RAD18 (Isoform of F1NVL6, Uncharacterized protein) in Gallus gallus

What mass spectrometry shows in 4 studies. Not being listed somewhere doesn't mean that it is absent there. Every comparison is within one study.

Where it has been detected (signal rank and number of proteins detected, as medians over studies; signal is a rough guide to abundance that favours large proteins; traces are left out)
- liver: no. 450 of 5300 (1 study)
- DT40 cells: no. 2300 of 6100 (1 study)
- midbrain: no. 3600 of 5800 (1 study)
- bursa of Fabricius (Gallus gallus with Reticuloendotheliosis virus): no. 3600 of 5600 (1 study)